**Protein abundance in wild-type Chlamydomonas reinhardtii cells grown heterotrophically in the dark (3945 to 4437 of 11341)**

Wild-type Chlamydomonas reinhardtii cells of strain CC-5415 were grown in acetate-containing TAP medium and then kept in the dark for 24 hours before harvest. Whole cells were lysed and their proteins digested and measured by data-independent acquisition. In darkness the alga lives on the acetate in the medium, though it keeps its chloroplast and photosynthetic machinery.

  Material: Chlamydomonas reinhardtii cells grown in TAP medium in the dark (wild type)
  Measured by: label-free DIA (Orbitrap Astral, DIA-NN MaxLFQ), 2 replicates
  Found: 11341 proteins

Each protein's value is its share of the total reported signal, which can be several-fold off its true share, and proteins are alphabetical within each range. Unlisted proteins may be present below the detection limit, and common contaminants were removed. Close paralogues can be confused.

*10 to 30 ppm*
gene name	protein name
CFAP45	Cilia- and flagella-associated protein 45
CHLRE_01g000650v5	Amine oxidase
CHLRE_01g001678v5	Protein kinase domain-containing protein
CHLRE_01g013801v5	Tocopherol cyclase
CHLRE_01g016570v5	non-specific serine/threonine protein kinase
CHLRE_01g016950v5	Protein farnesyltransferase/geranylgeranyltransferase type-1 subunit alpha
CHLRE_01g018850v5	Endonuclease/exonuclease/phosphatase domain-containing protein
CHLRE_01g020400v5	WD40 repeat-containing protein SMU1
CHLRE_01g024200v5	RRM domain-containing protein
CHLRE_01g030250v5	3'(2'),5'-bisphosphate nucleotidase
CHLRE_01g031250v5	Uncharacterized protein
CHLRE_01g032250v5	NF-kappa-B-activating protein C-terminal domain-containing protein
CHLRE_01g033150v5	Coenzyme Q-binding protein COQ10 START domain-containing protein
CHLRE_01g033400v5	Mitochondrial import inner membrane translocase subunit
CHLRE_01g034550v5	EF-hand domain-containing protein
CHLRE_01g036050v5	DNA mismatch repair protein S5 domain-containing protein
CHLRE_01g036350v5	Calcium-transporting ATPase
CHLRE_01g037400v5	peptidylprolyl isomerase
CHLRE_01g038500v5	Cytochrome P450
CHLRE_01g038550v5	Uncharacterized protein
CHLRE_01g039702v5	Protein kinase domain-containing protein
CHLRE_01g039900v5	ribonuclease Z
CHLRE_01g040300v5	catechol O-methyltransferase
CHLRE_01g045100v5	Uncharacterized protein
CHLRE_01g046150v5	Aminopeptidase P N-terminal domain-containing protein
CHLRE_01g047229v5	CDK5RAP3 protein homolog
CHLRE_01g049826v5	Pherophorin domain-containing protein
CHLRE_01g050050v5	Protein arginine N-methyltransferase 2
CHLRE_01g052050v5	Ubiquinol-cytochrome c chaperone domain-containing protein
CHLRE_02g074100v5	Uncharacterized protein
CHLRE_02g075400v5	Uncharacterized protein
CHLRE_02g076950v5	Peptidase S8/S53 domain-containing protein
CHLRE_02g078550v5	Trichohyalin-plectin-homology domain-containing protein
CHLRE_02g081650v5	DUF7906 domain-containing protein
CHLRE_02g082450v5	Uncharacterized protein
CHLRE_02g082600v5	Uncharacterized protein
CHLRE_02g083300v5	Uncharacterized protein
CHLRE_02g083850v5	Uncharacterized protein
CHLRE_02g084650v5	Importin N-terminal domain-containing protein
CHLRE_02g086500v5	Uncharacterized protein
CHLRE_02g086550v5	Radical SAM core domain-containing protein
CHLRE_02g087200v5	Uncharacterized protein
CHLRE_02g087300v5	D-isomer specific 2-hydroxyacid dehydrogenase NAD-binding domain-containing protein
CHLRE_02g088750v5	Non-specific serine/threonine protein kinase
CHLRE_02g090600v5	Uncharacterized protein
CHLRE_02g092550v5	STI1 domain-containing protein
CHLRE_02g093350v5	Uncharacterized protein
CHLRE_02g094700v5	Uncharacterized protein
CHLRE_02g095080v5	Band 7 domain-containing protein
CHLRE_02g095097v5	peptidylprolyl isomerase
CHLRE_02g095102v5	PX domain-containing protein
CHLRE_02g095113v5	CAP-Gly domain-containing protein
CHLRE_02g095121v5	RNA-binding S4 domain-containing protein
CHLRE_02g095141v5	FAD-binding domain-containing protein
CHLRE_02g095147v5	Alpha-1,3/1,6-mannosyltransferase ALG2
CHLRE_02g095350v5	Deoxynucleoside kinase domain-containing protein
CHLRE_02g095450v5	peptidylprolyl isomerase
CHLRE_02g095500v5	Uncharacterized protein
CHLRE_02g096350v5	FAD dependent oxidoreductase domain-containing protein
CHLRE_02g097000v5	dihydropyrimidinase
CHLRE_02g100000v5	Uncharacterized protein
CHLRE_02g104300v5	PI3K/PI4K catalytic domain-containing protein
CHLRE_02g106750v5	Small ribosomal subunit protein uS9c
CHLRE_02g107600v5	GHMP kinase N-terminal domain-containing protein
CHLRE_02g110400v5	Uncharacterized protein
CHLRE_02g110750v5	Chlorophyll a-b binding protein, chloroplastic
CHLRE_02g113050v5	glycerophosphodiester phosphodiesterase
CHLRE_02g113250v5	Uncharacterized protein
CHLRE_02g118750v5	C1q domain-containing protein
CHLRE_02g142086v5	Nitric oxide synthase-interacting protein zinc-finger domain-containing protein
CHLRE_02g142186v5	Uncharacterized protein
CHLRE_02g143650v5	Uncharacterized protein
CHLRE_02g147700v5	Amidohydrolase-related domain-containing protein
CHLRE_03g144144v5	Uncharacterized protein
CHLRE_03g144164v5	Peptidase M50 domain-containing protein
CHLRE_03g144204v5	Glycolipid transfer protein domain-containing protein
CHLRE_03g144484v5	Uncharacterized protein
CHLRE_03g145867v5	Uncharacterized protein
CHLRE_03g145947v5	RAP domain-containing protein
CHLRE_03g148000v5	Uncharacterized protein
CHLRE_03g152900v5	Calcineurin-like phosphoesterase domain-containing protein
CHLRE_03g155800v5	S1-like domain-containing protein
CHLRE_03g156100v5	SART-1 family protein
CHLRE_03g156150v5	ATP-dependent RNA helicase
CHLRE_03g156400v5	Methyltransferase type 11 domain-containing protein
CHLRE_03g158050v5	Protein-serine/threonine phosphatase
CHLRE_03g158150v5	Uncharacterized protein
CHLRE_03g159900v5	non-specific serine/threonine protein kinase
CHLRE_03g160100v5	Serine aminopeptidase S33 domain-containing protein
CHLRE_03g160350v5	Protein kinase domain-containing protein
CHLRE_03g165750v5	DNA-directed RNA polymerase subunit
CHLRE_03g167400v5	Uncharacterized protein
CHLRE_03g170150v5	C2 domain-containing protein
CHLRE_03g170200v5	C2 domain-containing protein
CHLRE_03g171550v5	CR042 protein
CHLRE_03g172200v5	Uncharacterized protein
CHLRE_03g175000v5	Exosome complex component RRP45
CHLRE_03g177550v5	Uncharacterized protein
CHLRE_03g178700v5	TOG domain-containing protein
CHLRE_03g179901v5	Uncharacterized protein
CHLRE_03g180350v5	Cyclin-dependent kinases regulatory subunit
CHLRE_03g180450v5	5'-nucleotidase
CHLRE_03g181200v5	methylcrotonoyl-CoA carboxylase
CHLRE_03g184300v5	Rhodanese domain-containing protein
CHLRE_03g197400v5	Uncharacterized protein
CHLRE_03g197850v5	Uncharacterized protein
CHLRE_03g199871v5	Uncharacterized protein
CHLRE_03g200700v5	Uncharacterized protein
CHLRE_03g201750v5	Uncharacterized protein
CHLRE_03g203351v5	Uncharacterized protein
CHLRE_03g205050v5	Acyltransferase
CHLRE_03g205450v5	Uncharacterized protein
CHLRE_03g210737v5	Protein kinase domain-containing protein
CHLRE_04g217904v5	Uncharacterized protein
CHLRE_04g217914v5	Uncharacterized protein
CHLRE_04g221350v5	OCRE domain-containing protein
CHLRE_04g221550v5	Uncharacterized protein
CHLRE_04g230340v5	Cilia- and flagella-associated protein 206
CHLRE_04g231418v5	Protein kinase domain-containing protein
CHLRE_05g230600v5	UV-B photoreceptor
CHLRE_05g232752v5	Uncharacterized protein
CHLRE_05g232950v5	Micro-fibrillar-associated protein 1 C-terminal domain-containing protein
CHLRE_05g234850v5	ubiquitinyl hydrolase 1
CHLRE_06g252100v5	E3 ubiquitin-protein ligase listerin
CHLRE_06g254600v5	Uncharacterized protein
CHLRE_06g257650v5	peptide-methionine (S)-S-oxide reductase
CHLRE_06g258100v5	SAC3/GANP/THP3 conserved domain-containing protein
CHLRE_06g260600v5	EF-hand domain-containing protein
CHLRE_06g260850v5	Uncharacterized protein
CHLRE_06g261150v5	biotin synthase
CHLRE_06g263200v5	Uncharacterized protein
CHLRE_06g266900v5	Uncharacterized protein
CHLRE_06g267150v5	GPN-loop GTPase
CHLRE_06g267600v5	Uncharacterized protein
CHLRE_06g270650v5	Large ribosomal subunit protein mL43
CHLRE_06g272250v5	Pherophorin domain-containing protein
CHLRE_06g272750v5	Uncharacterized protein
CHLRE_06g273250v5	Glycerol-3-phosphate acyltransferase
CHLRE_06g274550v5	Protein kinase domain-containing protein
CHLRE_06g276700v5	N-carbamyl-L-amino acid amidohydrolase
CHLRE_06g277100v5	Saccharopine dehydrogenase NADP binding domain-containing protein
CHLRE_06g277200v5	Dethiobiotin synthase
CHLRE_06g278500v5	tRNA (guanine(9)-N(1))-methyltransferase
CHLRE_06g280100v5	Uncharacterized protein
CHLRE_06g282651v5	Thioredoxin domain-containing protein
CHLRE_06g284500v5	Uncharacterized protein
CHLRE_06g287800v5	Pherophorin domain-containing protein
CHLRE_06g290900v5	CH-like domain-containing protein
CHLRE_06g291300v5	Uncharacterized protein
CHLRE_06g291600v5	ethanolamine kinase
CHLRE_06g292400v5	Uncharacterized protein
CHLRE_06g294000v5	Dienelactone hydrolase domain-containing protein
CHLRE_06g294400v5	Nicastrin
CHLRE_06g302850v5	DUF7798 domain-containing protein
CHLRE_06g307850v5	Uncharacterized protein
CHLRE_06g307950v5	Large ribosomal subunit protein bL9c
CHLRE_06g308100v5	Uncharacterized protein
CHLRE_06g309550v5	Nucleotide-diphospho-sugar transferase domain-containing protein
CHLRE_07g315150v5	Uncharacterized protein
CHLRE_07g317300v5	non-specific serine/threonine protein kinase
CHLRE_07g319900v5	Ribosomal RNA-processing protein 40
CHLRE_07g322000v5	Aminotransferase class V domain-containing protein
CHLRE_07g322950v5	Uncharacterized protein
CHLRE_07g324050v5	Cullin family profile domain-containing protein
CHLRE_07g325748v5	5-oxoprolinase
CHLRE_07g325751v5	Uncharacterized protein
CHLRE_07g326250v5	Uncharacterized protein
CHLRE_07g327000v5	CCZ1/INTU/HSP4 first Longin domain-containing protein
CHLRE_07g327687v5	Uncharacterized protein
CHLRE_07g329000v5	Uncharacterized protein
CHLRE_07g330050v5	C3H1-type domain-containing protein
CHLRE_07g331000v5	Proteasome inhibitor PI31 subunit
CHLRE_07g332550v5	Uncharacterized protein
CHLRE_07g334350v5	Aminoglycoside phosphotransferase domain-containing protein
CHLRE_07g334600v5	Uncharacterized protein
CHLRE_07g336050v5	Uncharacterized protein
CHLRE_07g336750v5	Uncharacterized protein
CHLRE_07g337150v5	Replication factor C subunit 2
CHLRE_07g338000v5	DNA replication licensing factor MCM2
CHLRE_07g338250v5	YbaK/aminoacyl-tRNA synthetase-associated domain-containing protein
CHLRE_07g339350v5	Geranylgeranyl transferase type-2 subunit alpha
CHLRE_07g340850v5	Uncharacterized protein
CHLRE_07g343400v5	Cyclic nucleotide-binding domain-containing protein
CHLRE_07g344150v5	Queuosine 5'-phosphate N-glycosylase/hydrolase
CHLRE_07g345400v5	Cilia- and flagella-associated protein 70
CHLRE_07g349950v5	TATA box binding protein associated factor (TAF) histone-like fold domain-containing protein
CHLRE_07g350950v5	Uncharacterized protein
CHLRE_07g352300v5	tRNA/rRNA methyltransferase SpoU type domain-containing protein
CHLRE_07g352450v5	Uncharacterized protein
CHLRE_07g353300v5	Mitochondrial carrier protein
CHLRE_07g355400v5	Protein kinase domain-containing protein
CHLRE_07g357300v5	Glutaredoxin-like protein
CHLRE_08g359700v5	Lipoyl synthase, mitochondrial
CHLRE_08g361500v5	Uncharacterized protein
CHLRE_08g361800v5	DNA-directed RNA polymerase III subunit
CHLRE_08g362750v5	Endonuclease
CHLRE_08g363300v5	Nucleoside phosphorylase domain-containing protein
CHLRE_08g363500v5	Very-long-chain (3R)-3-hydroxyacyl-CoA dehydratase
CHLRE_08g364250v5	Repressor of RNA polymerase III transcription
CHLRE_08g369000v5	DUF1995 domain-containing protein
CHLRE_08g375850v5	Uncharacterized protein
CHLRE_08g376150v5	Diphthamide biosynthesis protein 2
CHLRE_08g377350v5	Guanylate kinase 1
CHLRE_08g378650v5	Ureidoglycolate hydrolase
CHLRE_08g379700v5	phosphoacetylglucosamine mutase
CHLRE_08g382300v5	CCB4
CHLRE_08g383650v5	Nuclear pore complex protein Nup85
CHLRE_08g385450v5	Uncharacterized protein
CHLRE_09g386732v5	Uncharacterized protein
CHLRE_09g386744v5	Nucleotide-diphospho-sugar transferase domain-containing protein
CHLRE_09g386754v5	Uncharacterized protein
CHLRE_09g387504v5	Uncharacterized protein
CHLRE_09g387801v5	B30.2/SPRY domain-containing protein
CHLRE_09g388097v5	Bacterial surface antigen (D15) domain-containing protein
CHLRE_09g389356v5	Uncharacterized protein
CHLRE_09g389450v5	RING-type E3 ubiquitin transferase
CHLRE_09g389652v5	CCHC-type domain-containing protein
CHLRE_09g390000v5	SNF2 super family
CHLRE_09g392282v5	Uncharacterized protein
CHLRE_09g394100v5	AP complex subunit sigma
CHLRE_09g395436v5	RRM domain-containing protein
CHLRE_09g396363v5	Uncharacterized protein
CHLRE_09g396438v5	Uncharacterized protein
CHLRE_09g396450v5	Acid phosphatase
CHLRE_09g396735v5	ETFB lysine methyltransferase
CHLRE_09g396994v5	Cytochrome P450, CYP711 clan
CHLRE_09g398650v5	Splicing factor Cactin
CHLRE_09g399073v5	SGNH hydrolase-type esterase domain-containing protein
CHLRE_09g399150v5	Uncharacterized protein
CHLRE_09g400000v5	DDT domain-containing protein
CHLRE_09g400550v5	Uncharacterized protein
CHLRE_09g400950v5	Major facilitator superfamily (MFS) profile domain-containing protein
CHLRE_09g401145v5	Endonuclease/exonuclease/phosphatase domain-containing protein
CHLRE_09g401701v5	Uncharacterized protein
CHLRE_09g402997v5	Uncharacterized protein
CHLRE_09g406000v5	BPL/LPL catalytic domain-containing protein
CHLRE_09g407750v5	Uncharacterized protein
CHLRE_09g411700v5	Uncharacterized protein
CHLRE_09g412000v5	Uncharacterized protein
CHLRE_09g415600v5	CBM20 domain-containing protein
CHLRE_09g416000v5	Uncharacterized protein
CHLRE_10g420550v5	C-terminal processing peptidase
CHLRE_10g422850v5	Xaa-Pro dipeptidyl-peptidase-like domain-containing protein
CHLRE_10g426335v5	CW-type domain-containing protein
CHLRE_10g426450v5	Uncharacterized protein
CHLRE_10g429550v5	Mitochondrial ribosomal protein S16
CHLRE_10g431850v5	Uncharacterized protein
CHLRE_10g431950v5	Protein kinase domain-containing protein
CHLRE_10g432400v5	Uncharacterized protein
CHLRE_10g432650v5	m7GpppX diphosphatase
CHLRE_10g437850v5	Nuclear cap-binding protein subunit 2
CHLRE_10g439650v5	Conserved oligomeric Golgi complex subunit 8
CHLRE_10g440850v5	Glutathione peroxidase
CHLRE_10g440900v5	Ribosomal RNA-processing protein 43
CHLRE_10g441050v5	Zinc finger PHD-type domain-containing protein
CHLRE_10g441500v5	Ubiquitin thioesterase
CHLRE_10g443050v5	procollagen-proline 4-dioxygenase
CHLRE_10g443650v5	TUG ubiquitin-like domain-containing protein
CHLRE_10g443850v5	Uncharacterized protein
CHLRE_10g444550v5	Peptidase S49 domain-containing protein
CHLRE_10g445650v5	Structural maintenance of chromosomes protein
CHLRE_10g446200v5	PI31 proteasome regulator N-terminal domain-containing protein
CHLRE_10g447350v5	Protein transport protein SEC23
CHLRE_10g448600v5	KIF-binding protein
CHLRE_10g451000v5	Queuine tRNA-ribosyltransferase accessory subunit 2
CHLRE_10g452650v5	Uncharacterized protein
CHLRE_10g454025v5	Peroxisomal membrane protein PEX14
CHLRE_10g454650v5	Uncharacterized protein
CHLRE_10g455000v5	Protein kinase domain-containing protein
CHLRE_10g456300v5	Uncharacterized protein
CHLRE_10g457000v5	Peptidylprolyl isomerase
CHLRE_10g457600v5	Uncharacterized protein
CHLRE_10g460600v5	PPIase cyclophilin-type domain-containing protein
CHLRE_10g463700v5	Uncharacterized protein
CHLRE_10g465850v5	Pan3 C-terminal knob domain-containing protein
CHLRE_10g467100v5	H/ACA ribonucleoprotein complex non-core subunit NAF1
CHLRE_11g467576v5	SAP domain-containing protein
CHLRE_11g467633v5	Uncharacterized protein
CHLRE_11g467688v5	FAD-binding PCMH-type domain-containing protein
CHLRE_11g467702v5	Small ribosomal subunit protein uS3 C-terminal domain-containing protein
CHLRE_11g467725v5	Uncharacterized protein
CHLRE_11g467736v5	Sulfotransferase
CHLRE_11g467739v5	TRAF3-interacting protein 1
CHLRE_11g467749v5	Uncharacterized protein
CHLRE_11g467766v5	RNA-splicing ligase RtcB homolog
CHLRE_11g467785v5	histone deacetylase
CHLRE_11g477250v5	FAM192A/Fyv6 N-terminal domain-containing protein
CHLRE_11g478850v5	Plastid lipid-associated protein/fibrillin conserved domain-containing protein
CHLRE_11g481250v5	AB hydrolase-1 domain-containing protein
CHLRE_11g482483v5	Antiviral helicase
CHLRE_12g486851v5	Uncharacterized protein
CHLRE_12g487200v5	Angio-associated migratory cell protein
CHLRE_12g487450v5	C2 Aida-type domain-containing protein
CHLRE_12g490100v5	Sugar phosphate transporter domain-containing protein
CHLRE_12g492550v5	Uncharacterized protein
CHLRE_12g492700v5	FAS1 domain-containing protein
CHLRE_12g493550v5	Uncharacterized protein
CHLRE_12g493900v5	Uncharacterized protein
CHLRE_12g494000v5	MATH domain-containing protein
CHLRE_12g498150v5	Uncharacterized protein
CHLRE_12g500650v5	RNB domain-containing protein
CHLRE_12g504400v5	Uncharacterized protein
CHLRE_12g506050v5	Suppressor of forked domain-containing protein
CHLRE_12g510550v5	Uncharacterized protein
CHLRE_12g510950v5	Uncharacterized protein
CHLRE_12g511150v5	Glycerol-3-phosphate dehydrogenase [NAD(+)]
CHLRE_12g511400v5	Uncharacterized protein
CHLRE_12g513700v5	Plastid lipid-associated protein/fibrillin conserved domain-containing protein
CHLRE_12g514600v5	Uncharacterized protein
CHLRE_12g517000v5	Protein kinase domain-containing protein
CHLRE_12g519000v5	phosphoribosylanthranilate isomerase
CHLRE_12g519550v5	Uncharacterized protein
CHLRE_12g520800v5	Uncharacterized protein
CHLRE_12g521750v5	Nucleoporin Nup133/Nup155-like N-terminal domain-containing protein
CHLRE_12g522100v5	Uncharacterized protein
CHLRE_12g522300v5	EF-hand domain-containing protein
CHLRE_12g524700v5	Pyrimidine 5-nucleotidase
CHLRE_12g524950v5	EngB-type G domain-containing protein
CHLRE_12g527500v5	Uncharacterized protein
CHLRE_12g527600v5	Polyglutamine-binding protein 1
CHLRE_12g528400v5	Uncharacterized protein
CHLRE_12g528500v5	Oxidized purine nucleoside triphosphate hydrolase
CHLRE_12g529050v5	Uncharacterized protein
CHLRE_12g530700v5	Transcription initiation factor TFIID subunit 12 domain-containing protein
CHLRE_12g531400v5	Nephrocystin-4
CHLRE_12g532000v5	Uncharacterized protein
CHLRE_12g533650v5	TLC domain-containing protein
CHLRE_12g535700v5	Uncharacterized protein
CHLRE_12g536900v5	CobW C-terminal domain-containing protein
CHLRE_12g538050v5	Uncharacterized protein
CHLRE_12g538650v5	uroporphyrinogen-III C-methyltransferase
CHLRE_12g546300v5	Uncharacterized protein
CHLRE_12g547400v5	Uncharacterized protein
CHLRE_12g549800v5	non-specific serine/threonine protein kinase
CHLRE_12g552500v5	ZNF380 coiled-coil domain-containing protein
CHLRE_12g554200v5	Membrin
CHLRE_12g555200v5	Transmembrane protein
CHLRE_12g555803v5	FAD/NAD(P)-binding domain-containing protein
CHLRE_12g557100v5	protein-L-isoaspartate(D-aspartate) O-methyltransferase
CHLRE_12g557928v5	DUF4149 domain-containing protein
CHLRE_12g558150v5	Uncharacterized protein
CHLRE_13g564000v5	Phosphoglycerate mutase
CHLRE_13g564900v5	ABC transporter, multidrug resistance associated protein
CHLRE_13g566250v5	Uncharacterized protein
CHLRE_13g566300v5	Uncharacterized protein
CHLRE_13g568150v5	Uncharacterized protein
CHLRE_13g571300v5	ACT domain-containing protein
CHLRE_13g573650v5	RRM domain-containing protein
CHLRE_13g575250v5	Protein MON2 homolog
CHLRE_13g579150v5	Mitochondrial ribosomal protein L28
CHLRE_13g579800v5	Isopentenyl phosphate kinase
CHLRE_13g582250v5	Cytosolic endo-beta-N-acetylglucosaminidase TIM barrel domain-containing protein
CHLRE_13g583250v5	Uncharacterized protein
CHLRE_13g584901v5	Meckelin
CHLRE_13g585350v5	Thioredoxin domain-containing protein
CHLRE_13g586200v5	Uncharacterized protein
CHLRE_13g588050v5	Uncharacterized protein
CHLRE_13g588800v5	Uncharacterized protein
CHLRE_13g589250v5	DUF155 domain-containing protein
CHLRE_13g590700v5	DUF155 domain-containing protein
CHLRE_13g591450v5	Inward rectifier potassium channel C-terminal domain-containing protein
CHLRE_13g591951v5	Uncharacterized protein
CHLRE_13g606800v5	DUF218 domain-containing protein
CHLRE_13g606850v5	Uncharacterized protein
CHLRE_13g607450v5	Dihydroxyacetone kinase
CHLRE_14g609030v5	CN hydrolase domain-containing protein
CHLRE_14g612700v5	Dynein regulatory complex subunit 7
CHLRE_14g613134v5	Rubisco LSMT substrate-binding domain-containing protein
CHLRE_14g613850v5	Uncharacterized protein
CHLRE_14g614400v5	Uncharacterized protein
CHLRE_14g615800v5	CASTOR/POLLUX/SYM8 ion channel conserved domain-containing protein
CHLRE_14g617600v5	Protease Do-like PDZ domain-containing protein
CHLRE_14g619300v5	Peptidyl-prolyl cis-trans isomerase
CHLRE_14g623200v5	Cytosol aminopeptidase domain-containing protein
CHLRE_14g628702v5	Proteasome activator Blm10 mid region domain-containing protein
CHLRE_14g633400v5	RRM domain-containing protein
CHLRE_15g639050v5	phytol kinase
CHLRE_15g639700v5	RAP domain-containing protein
CHLRE_15g640400v5	RAP domain-containing protein
CHLRE_15g640450v5	RAP domain-containing protein
CHLRE_15g641250v5	EF-hand domain-containing protein
CHLRE_16g647534v5	Thioredoxin domain-containing protein
CHLRE_16g648900v5	Selenoprotein O
CHLRE_16g649300v5	Uncharacterized protein
CHLRE_16g649400v5	PUA domain-containing protein
CHLRE_16g652850v5	dolichyl-phosphate beta-glucosyltransferase
CHLRE_16g654250v5	Uncharacterized protein
CHLRE_16g654300v5	Nucleoside diphosphate kinase 6
CHLRE_16g654800v5	Uncharacterized protein
CHLRE_16g655600v5	VASt domain-containing protein
CHLRE_16g656050v5	Uncharacterized protein
CHLRE_16g656950v5	Uncharacterized protein
CHLRE_16g658000v5	CobW/HypB/UreG nucleotide-binding domain-containing protein
CHLRE_16g658400v5	Ferredoxin
CHLRE_16g662750v5	Globin
CHLRE_16g663800v5	Sugar phosphate transporter domain-containing protein
CHLRE_16g665550v5	Cyclin-D1-binding protein 1-like N-terminal domain-containing protein
CHLRE_16g666200v5	non-specific serine/threonine protein kinase
CHLRE_16g667750v5	Uncharacterized protein
CHLRE_16g670100v5	Uncharacterized protein
CHLRE_16g670617v5	Uncharacterized protein
CHLRE_16g670850v5	Peptidase C19 ubiquitin carboxyl-terminal hydrolase domain-containing protein
CHLRE_16g670950v5	Cytochrome c-553
CHLRE_16g671450v5	FAD dependent oxidoreductase domain-containing protein
CHLRE_16g675400v5	Uncharacterized protein
CHLRE_16g676402v5	Uncharacterized protein
CHLRE_16g677700v5	Nucleoporin NSP1-like C-terminal domain-containing protein
CHLRE_16g678050v5	PWI domain-containing protein
CHLRE_16g679876v5	Potassium channel tetramerisation-type BTB domain-containing protein
CHLRE_16g679900v5	Uncharacterized protein
CHLRE_16g679950v5	AAA+ ATPase domain-containing protein
CHLRE_16g683250v5	Golgi apparatus membrane protein TVP23
CHLRE_16g683500v5	DEAD box RNA helicase
CHLRE_16g687966v5	SAM domain-containing protein
CHLRE_16g689311v5	Uncharacterized protein
CHLRE_16g689535v5	C3H1-type domain-containing protein
CHLRE_16g689700v5	D-isomer specific 2-hydroxyacid dehydrogenase NAD-binding domain-containing protein
CHLRE_16g690095v5	EGF-like domain-containing protein
CHLRE_16g690767v5	FAD dependent oxidoreductase domain-containing protein
CHLRE_16g691351v5	Uncharacterized protein
CHLRE_16g691550v5	Uncharacterized protein
CHLRE_16g694201v5	JmjC domain-containing protein
CHLRE_16g695500v5	Molybdate-anion transporter
CHLRE_16g695600v5	DnaJ homolog subfamily C member 2
CHLRE_17g696350v5	Uncharacterized protein
CHLRE_17g697050v5	Uncharacterized protein
CHLRE_17g697334v5	VWFA domain-containing protein
CHLRE_17g701300v5	Uncharacterized protein
CHLRE_17g702750v5	3-dehydrosphinganine reductase
CHLRE_17g703750v5	Uncharacterized protein
CHLRE_17g704300v5	Calponin-homology (CH) domain-containing protein
CHLRE_17g707100v5	Uncharacterized protein
CHLRE_17g712200v5	USP domain-containing protein
CHLRE_17g712600v5	Protein kinase domain-containing protein
CHLRE_17g713900v5	Target of rapamycin complex subunit LST8
CHLRE_17g718600v5	Serine aminopeptidase S33 domain-containing protein
CHLRE_17g718950v5	Ribulose bisphosphate carboxylase/oxygenase activase, chloroplastic
CHLRE_17g721650v5	MEKHLA domain-containing protein
CHLRE_17g722100v5	ELMO domain-containing protein
CHLRE_17g722400v5	Cilia- and flagella-associated protein 418
CHLRE_17g722500v5	Mannose-P-dolichol utilization defect 1 protein homolog
CHLRE_17g722700v5	Yip1 domain-containing protein
CHLRE_17g725050v5	Ubiquitin-like domain-containing protein
CHLRE_17g725150v5	Uncharacterized protein
CHLRE_17g726300v5	Uncharacterized protein
CHLRE_17g726350v5	Transmembrane 19
CHLRE_17g728250v5	Peroxin/Ferlin domain-containing protein
CHLRE_17g728900v5	Uncharacterized protein
CHLRE_17g730650v5	VASt domain-containing protein
CHLRE_17g732850v5	Thioredoxin domain-containing protein
CHLRE_17g734564v5	RNA-editing substrate-binding complex 8 protein HEAT repeats domain-containing protein
CHLRE_17g734628v5	Uncharacterized protein
CHLRE_17g735400v5	Subunit of the ESCRT-III complex
CHLRE_17g740700v5	Flagellar associated protein
CHLRE_17g740750v5	Uncharacterized protein
CHLRE_17g743597v5	Uncharacterized protein
CHLRE_17g744547v5	Uncharacterized protein
CHLRE_17g744997v5	Uncharacterized protein
CHLRE_17g745147v5	Uncharacterized protein
Cre01.g042050_4532.1.p	
Cre01.g800050_4532.1.p	
Cre01.g800108_4532.1.p	
Cre02.g075050_4532.1.p	
Cre02.g079200_4532.1.p	
Cre02.g092150_4532.1.p	
Cre02.g800211_4532.1.p	
Cre03.g183200_4532.1.p	
Cre03.g194950_4532.1.p	
Cre04.g216250_4532.1.p	
Cre06.g251800_4532.1.p	
Cre06.g252300_4532.1.p	
Cre06.g253300_4532.1.p	
Cre06.g255350_4532.1.p	
Cre06.g281100_4532.1.p	
Cre06.g800641_4532.1.p	
Cre09.g393400_4532.1.p	
Cre09.g801029_4532.1.p	
Cre12.g485050_4532.1.p	
Cre12.g520950_4532.1.p	
Cre12.g533000_4532.1.p	
Cre12.g551250_4532.1.p	
Cre13.g592500_4532.1.p	
Cre14.g615100_4532.1.p	
Cre14.g617550_4532.1.p	
Cre15.g801718_4532.1.p	
Cre15.g801729_4532.1.p	
Cre15.g801786_4532.1.p	
Cre15.g801835_4532.1.p	
Cre16.g801890_4532.1.p	
Cre17.g741250_4532.1.p	
Cre35.g802213_4532.1.p	
DRC6	Dynein regulatory complex subunit 6
RSP6	Flagellar radial spoke protein 6